Pyridine nucleotide-disulphide oxidoreductase (BT_2434), Bacteroides thetaiotaomicron [Q8A513]

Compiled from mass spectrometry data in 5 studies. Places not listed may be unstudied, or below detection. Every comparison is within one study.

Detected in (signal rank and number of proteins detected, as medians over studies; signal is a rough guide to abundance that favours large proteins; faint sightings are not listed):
  cultured cells — no. 610 of 1900 (4 studies, 540 to 640)
  cultured cells (Bacteroides thetaiotaomicron with Agathobacter rectalis) — no. 760 of 2000 (1 study)

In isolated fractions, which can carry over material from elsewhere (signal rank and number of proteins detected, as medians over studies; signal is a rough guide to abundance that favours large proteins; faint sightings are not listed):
  cultured cells, membranes — no. 360 of 3200 (1 study)